== AFP2 (Ninja-family protein AFP2), Arabidopsis thaliana ==

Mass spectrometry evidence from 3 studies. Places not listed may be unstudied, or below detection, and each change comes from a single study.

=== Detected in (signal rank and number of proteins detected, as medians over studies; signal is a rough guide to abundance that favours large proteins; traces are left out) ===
seed | #2000 of 7800 (1 study)

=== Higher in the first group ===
dry seeds of Arabidopsis thaliana | YFP-AFP2 overexpression vs Col-0 wild type | quantified only in YFP-AFP2 Col-0 (n=3)

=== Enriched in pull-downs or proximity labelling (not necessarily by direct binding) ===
streptavidin pull-downs from 10-day-old Arabidopsis thaliana seedlings | ACINUS-TurboID vs TurboID-YFP control | quantified only in ACINUS-TurboID (n=3)
streptavidin pull-downs from 10-day-old Arabidopsis thaliana seedlings | ACINUSΔRSB-TurboID vs TurboID-YFP control | quantified only in ACINUS ΔRSB-TurboID (n=3)